Bacillus subtilis UPF0111 protein YkaA (ykaA) [O34454]

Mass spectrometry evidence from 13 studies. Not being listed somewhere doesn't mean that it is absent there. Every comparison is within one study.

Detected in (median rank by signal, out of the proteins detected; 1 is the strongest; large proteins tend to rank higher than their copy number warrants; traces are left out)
cultured cells: #260 of 1700 (8 studies, middle half 180 to 380)
pellicle biofilm: #340 of 2500 (1 study)
spores: #280 of 1500 (2 studies)
spores and germinating cells: #280 of 1500 (1 study)

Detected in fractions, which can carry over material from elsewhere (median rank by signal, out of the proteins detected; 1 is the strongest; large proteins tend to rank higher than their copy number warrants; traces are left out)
cultured cells, soluble fraction: #240 of 1700 (1 study)
cultured cells, cytosol: #220 of 1100 (1 study)

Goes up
ymcA deletion vs (p)ppGpp0 parent, late exponential phase, in Bacillus subtilis 168 cells grown in LB: 1.5x (n=4)

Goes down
3% ethanol (60 min) vs untreated, in Bacillus subtilis PY79 wild-type cells: 1.6x (n=3)
3% ethanol (60 min) vs untreated, in stressosome deletion strain, in Bacillus subtilis PY79 cells with clean deletion of rsbRA-rsbS and all other stressosome components: 1.5x (n=3)
20 h vs 8 h of biofilm growth, in pellicle biofilm of Bacillus subtilis NCIB 3610: 1.7x (n=3)
32 h vs 8 h of biofilm growth, in pellicle biofilm of Bacillus subtilis NCIB 3610: 1.9x (n=3)